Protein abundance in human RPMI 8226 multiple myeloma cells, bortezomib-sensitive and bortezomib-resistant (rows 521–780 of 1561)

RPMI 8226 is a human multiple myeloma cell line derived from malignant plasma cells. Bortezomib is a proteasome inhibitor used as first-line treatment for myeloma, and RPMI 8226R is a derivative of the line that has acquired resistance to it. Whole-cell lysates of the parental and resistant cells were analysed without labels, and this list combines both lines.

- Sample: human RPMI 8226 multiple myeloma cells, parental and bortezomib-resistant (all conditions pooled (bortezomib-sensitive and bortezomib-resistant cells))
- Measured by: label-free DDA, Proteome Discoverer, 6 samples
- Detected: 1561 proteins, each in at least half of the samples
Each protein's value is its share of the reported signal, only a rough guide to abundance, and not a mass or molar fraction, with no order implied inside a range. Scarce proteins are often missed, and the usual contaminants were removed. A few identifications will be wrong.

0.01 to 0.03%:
- ABCE1 ATP-binding cassette sub-family E member 1
- ABCF1 ATP-binding cassette sub-family F member 1
- ACADM Acyl-Coenzyme A dehydrogenase, C-4 to C-12 straight chain, isoform CRA_a
- ACAT2 Acetyl-CoA acetyltransferase, cytosolic
- ACIN1 Apoptotic chromatin condensation inducer in the nucleus
- ACP1 Low molecular weight phosphotyrosine protein phosphatase
- ACTL6A Actin-like protein 6A
- ACTN2 Alpha-actinin-2
- ACTR3 Actin-related protein 3
- AIP AH receptor-interacting protein
- AKR1B1 Aldo-keto reductase family 1 member B1
- AKR1C2 Aldo-keto reductase family 1 member C2
- ANXA7 Annexin A7
- APEH Acylamino-acid-releasing enzyme
- APEX1 DNA repair nuclease/redox regulator APEX1
- ARCN1 Archain 1, isoform CRA_a
- ARHGAP45 Rho GTPase-activating protein 45
- ARHGDIB Rho GDP-dissociation inhibitor 2
- ARPC5 Actin-related protein 2/3 complex subunit 5
- ASS1 Argininosuccinate synthase
- ATP1A1 Sodium/potassium-transporting ATPase subunit alpha-1
- ATP5IF1 ATPase inhibitor, mitochondrial
- ATP5J2-PTCD1 ATP5J2-PTCD1 readthrough
- BLVRB Flavin reductase (NADPH)
- BST2 Bone marrow stromal antigen 2
- CACYBP Calcyclin-binding protein
- CALU Calumenin
- CAT Catalase
- CBR1 Carbonyl reductase [NADPH] 1
- CCAR2 Cell cycle and apoptosis regulator protein 2
- CCDC47 PAT complex subunit CCDC47
- CD59 CD59 glycoprotein
- CDK1 Cell division cycle 2, G1 to S and G2 to M, isoform CRA_a
- CELF2 CUGBP Elav-like family member 2
- CFAP161 Cilia- and flagella-associated protein 161
- CHAMP1 Chromosome alignment-maintaining phosphoprotein 1
- CHD4 Chromodomain-helicase-DNA-binding protein 4
- CIRBP Cold inducible RNA binding protein, isoform CRA_c
- CISD1 CDGSH iron-sulfur domain-containing protein 1
- CKB Creatine kinase B-type
- CLIC2 Chloride intracellular channel protein 2
- CLNS1A Methylosome subunit pICln
- CLTB Clathrin light chain B
- CMPK1 UMP-CMP kinase
- CNN2 Calponin
- COPA Coatomer subunit alpha
- COPE Coatomer subunit epsilon
- COX7A2 Cytochrome c oxidase subunit 7A2, mitochondrial
- CPSF6 Cleavage and polyadenylation specificity factor subunit 6
- CPT1A Carnitine O-palmitoyltransferase 1, liver isoform
- CSK Tyrosine-protein kinase CSK
- CSNK2A1 Casein kinase II subunit alpha
- CSNK2B Casein kinase II subunit beta
- CSRP1 Cysteine and glycine-rich protein 1
- CTPS1 CTP synthase 1
- CTSS Cathepsin S
- CUTA Protein CutA
- CYB5B Cytochrome b5 type B
- CYRIB CYFIP-related Rac1 interactor B
- DDT D-dopachrome decarboxylase
- DLST Dihydrolipoyllysine-residue succinyltransferase component of 2-oxoglutarate dehydrogenase complex, mitochondrial
- DNAH8 Dynein heavy chain 8, axonemal
- DNAJA3 DnaJ homolog subfamily A member 3, mitochondrial
- DNAJB11 DnaJ homolog subfamily B member 11
- DNAJC8 DnaJ homolog subfamily C member 8
- DNM1L Dynamin-1-like protein
- DNPH1 2'-deoxynucleoside 5'-phosphate N-hydrolase 1
- DPP3 Dipeptidyl peptidase 3
- DPYSL2 Dihydropyrimidinase-related protein 2
- DSTN Destrin
- EDC4 Enhancer of mRNA-decapping protein 4
- EFTUD2 116 kDa U5 small nuclear ribonucleoprotein component
- EIF2AK2 Interferon-induced, double-stranded RNA-activated protein kinase
- EIF2B3 Translation initiation factor eIF2B subunit gamma
- EIF3B Eukaryotic translation initiation factor 3 subunit B
- EIF3CL Eukaryotic translation initiation factor 3 subunit C-like protein
- EIF3D Eukaryotic translation initiation factor 3 subunit D
- EIF4E Eukaryotic translation initiation factor 4E
- EIF5B Eukaryotic translation initiation factor 5B
- ELAVL1 ELAV-like protein 1
- ELOC Elongin-C
- ERO1A ERO1-like protein alpha
- EWSR1 RNA-binding protein EWS
- FAU 40S ribosomal protein S30
- FKBP11 Peptidyl-prolyl cis-trans isomerase FKBP11
- FMN2 Formin-2
- FUBP3 Far upstream element-binding protein 3
- G6PD Glucose-6-phosphate 1-dehydrogenase
- GARS1 Glycine--tRNA ligase
- GGT1 Glutathione hydrolase 1 proenzyme
- GLO1 Lactoylglutathione lyase
- GLRX Glutaredoxin-1
- GNAI2 Guanine nucleotide-binding protein G(i) subunit alpha-2
- GNS N-acetylglucosamine-6-sulfatase
- GRB2 Growth factor receptor-bound protein 2
- GRN Progranulin
- GSTK1 Glutathione S-transferase kappa 1
- H0YC42 Tumor protein D52
- HCLS1 Hematopoietic lineage cell-specific protein
- HEATR3 HEAT repeat-containing protein 3
- HEXB Beta-hexosaminidase subunit beta
- HINT2 Adenosine 5'-monophosphoramidase HINT2
- HLA-DRA HLA class II histocompatibility antigen, DR alpha chain
- HNRNPA0 Heterogeneous nuclear ribonucleoprotein A0
- HPRT1 Hypoxanthine-guanine phosphoribosyltransferase
- IARS1 Isoleucine--tRNA ligase, cytoplasmic
- IARS2 Isoleucine--tRNA ligase, mitochondrial
- IDH3A Isocitrate dehydrogenase [NAD] subunit alpha, mitochondrial
- IGF2BP3 Insulin-like growth factor 2 mRNA-binding protein 3
- ILF2 Interleukin enhancer-binding factor 2
- IQGAP2 Ras GTPase-activating-like protein IQGAP2
- ITGB7 Integrin beta-7
- KGD4 Alpha-ketoglutarate dehydrogenase component 4
- LASP1 LIM and SH3 domain protein 1
- LBR Delta(14)-sterol reductase LBR
- LMNB2 Lamin-B2
- LUC7L3 Cisplatin resistance-associated overexpressed protein, isoform CRA_b
- LYAR Cell growth-regulating nucleolar protein
- LYZ Lysozyme C
- MAPRE1 Microtubule-associated protein RP/EB family member 1
- MAT2A S-adenosylmethionine synthase isoform type-2
- MAT2B Methionine adenosyltransferase 2 subunit beta
- MBNL1 Muscleblind-like protein 1
- MCCC2 Methylcrotonoyl-CoA carboxylase beta chain, mitochondrial
- MESD LRP chaperone MESD
- MRE11 Double-strand break repair protein MRE11
- MRPL15 Large ribosomal subunit protein uL15m
- MRPS23 Small ribosomal subunit protein mS23
- MTAP S-methyl-5'-thioadenosine phosphorylase
- MYDGF Myeloid-derived growth factor
- MYG1 MYG1 exonuclease
- MYO5A Unconventional myosin-Va
- NANS N-acetylneuraminate-9-phosphate synthase
- NAPRT Nicotinate phosphoribosyltransferase
- NCAPD2 Condensin complex subunit 1
- NDUFA8 NADH dehydrogenase [ubiquinone] 1 alpha subcomplex subunit 8
- NDUFAF2 NADH dehydrogenase [ubiquinone] 1 alpha subcomplex assembly factor 2
- NDUFV2 NADH dehydrogenase [ubiquinone] flavoprotein 2, mitochondrial
- NEDD8 Ubiquitin-like protein NEDD8
- NOP2 28S rRNA (cytosine(4447)-C(5))-methyltransferase
- NOP58 Nucleolar protein 58
- NPEPPS Puromycin-sensitive aminopeptidase
- NSF Vesicle-fusing ATPase
- NUP88 Nuclear pore complex protein Nup88
- NUP93 Nuclear pore complex protein Nup93
- OLA1 Obg-like ATPase 1
- OTUB1 Ubiquitin thioesterase
- PAK2 Serine/threonine-protein kinase PAK 2
- PCMT1 Protein-L-isoaspartate O-methyltransferase
- PDCD4 Programmed cell death protein 4
- PDCD6IP Programmed cell death 6-interacting protein
- PFDN2 Prefoldin subunit 2
- PFKM ATP-dependent 6-phosphofructokinase, muscle type
- PFKP ATP-dependent 6-phosphofructokinase, platelet type
- PHF5A PHD finger-like domain-containing protein 5A
- PIN1 Peptidyl-prolyl cis-trans isomerase NIMA-interacting 1
- PLAA Phospholipase A-2-activating protein
- PLEC Plectin
- PLOD3 Multifunctional procollagen lysine hydroxylase and glycosyltransferase LH3
- PLS1 Plastin-1
- PMPCB Mitochondrial-processing peptidase subunit beta
- PNN Pinin
- PPM1G Protein phosphatase 1G
- PPP1CA Serine/threonine-protein phosphatase PP1-alpha catalytic subunit
- PRPS1 Ribose-phosphate pyrophosphokinase 1
- PSMA7 Proteasome subunit alpha type-7
- PSMC1 26S proteasome regulatory subunit 4
- PSMC2 26S proteasome regulatory subunit 7
- PSMC4 26S proteasome regulatory subunit 6B
- PSMD11 26S proteasome non-ATPase regulatory subunit 11
- PSMD12 26S proteasome non-ATPase regulatory subunit 12
- PSMD4 26S proteasome non-ATPase regulatory subunit 4
- PSME2 Proteasome activator complex subunit 2
- PSPC1 Paraspeckle component 1
- PTGES2 Prostaglandin E synthase 2
- PYCRL Pyrroline-5-carboxylate reductase
- QARS1 Glutamine--tRNA ligase
- RAB10 Ras-related protein Rab-10
- RAB7A Ras-related protein Rab-7a
- RACK1 Small ribosomal subunit protein RACK1
- RAD23B UV excision repair protein RAD23 homolog B
- RAD50 DNA repair protein RAD50
- RAE1 mRNA export factor RAE1
- RALY RNA-binding protein Raly
- RANGAP1 Ran GTPase-activating protein 1
- RBBP4 Histone-binding protein RBBP4
- RCC1 Regulator of chromosome condensation
- REXO2 Oligoribonuclease, mitochondrial
- RNH1 Ribonuclease inhibitor
- RPL18 60S ribosomal protein L18
- RPL23A 60S ribosomal protein L23a
- RPL27A Large ribosomal subunit protein uL15
- RPL36 Large ribosomal subunit protein eL36
- RPL9 Large ribosomal subunit protein uL6
- RPLP0 Large ribosomal subunit protein uL10
- RPS11 Small ribosomal subunit protein uS17
- RPS16 Small ribosomal subunit protein uS9
- RPS7 Small ribosomal subunit protein eS7
- RPS9 Small ribosomal subunit protein uS4
- RUVBL2 RuvB-like 2
- SAMHD1 Deoxynucleoside triphosphate triphosphohydrolase SAMHD1
- SCAMP3 Secretory carrier-associated membrane protein 3
- SEC23B Protein transport protein Sec23B
- SEPTIN6 Septin-6
- SERPINH1 Serpin H1
- SF3A1 Splicing factor 3A subunit 1
- SF3A2 Splicing factor 3A subunit 2
- SF3A3 Splicing factor 3A subunit 3
- SF3B1 Splicing factor 3B subunit 1
- SF3B3 Splicing factor 3B subunit 3
- SKP1 S-phase kinase-associated protein 1
- SLTM SAFB-like transcription modulator
- SMARCA5 SWI/SNF-related matrix-associated actin-dependent regulator of chromatin subfamily A member 5
- SMARCC1 SWI/SNF complex subunit SMARCC1
- SMCHD1 Structural maintenance of chromosomes flexible hinge domain-containing protein 1
- SNRNP200 U5 small nuclear ribonucleoprotein 200 kDa helicase
- SNRNP70 U1 small nuclear ribonucleoprotein 70 kDa
- SQOR Sulfide:quinone oxidoreductase, mitochondrial
- SRRM2 Serine/arginine repetitive matrix protein 2
- SSRP1 FACT complex subunit SSRP1
- SUPT16H FACT complex subunit SPT16
- SYNCRIP Heterogeneous nuclear ribonucleoprotein Q
- TCERG1 Transcription elongation regulator 1
- TIMM8A Mitochondrial import inner membrane translocase subunit Tim8 A
- TMED10 Transmembrane emp24 domain-containing protein 10
- TMED9 Transmembrane emp24 domain-containing protein 9
- TMPO Lamina-associated polypeptide 2, isoforms beta/gamma
- TNPO1 Transportin-1
- TOMM34 Mitochondrial import receptor subunit TOM34
- TOP2A DNA topoisomerase 2-alpha
- TOR1AIP1 Torsin-1A-interacting protein 1
- TPD52L2 Tumor protein D54
- TPP1 Tripeptidyl-peptidase 1
- TPR Nucleoprotein TPR
- TRIM25 E3 ubiquitin/ISG15 ligase TRIM25
- TRMT112 Multifunctional methyltransferase subunit TRM112-like protein
- TSG101 Tumor susceptibility gene 101 protein
- TSPY4 Testis-specific Y-encoded protein 4
- TXNDC12 Thioredoxin domain-containing protein 12
- TXNDC17 Thioredoxin domain-containing protein 17
- TXNL1 Thioredoxin-like protein 1
- TYMP Thymidine phosphorylase
- U2AF1 Splicing factor U2AF 35 kDa subunit
- UBA2 SUMO-activating enzyme subunit 2
- UBAP2L Ubiquitin-associated protein 2-like
- UBE2L6 Ubiquitin/ISG15-conjugating enzyme E2 L6
- UBE2M NEDD8-conjugating enzyme Ubc12
- UBE2N Ubiquitin-conjugating enzyme E2 N
- UBQLN1 Ubiquilin-1
- UCHL5 Ubiquitin carboxyl-terminal hydrolase
- UQCRFS1 Cytochrome b-c1 complex subunit Rieske, mitochondrial
- USP7 Ubiquitin carboxyl-terminal hydrolase 7
- VAPA Vesicle-associated membrane protein-associated protein A
- VASP Vasodilator-stimulated phosphoprotein
- VPS35 Vacuolar protein sorting-associated protein 35
- WDR1 WD repeat-containing protein 1
- XRCC5 X-ray repair cross-complementing protein 5
- YBX1 Y-box-binding protein 1
- YWHAG 14-3-3 protein gamma
- ZNRD2 Protein ZNRD2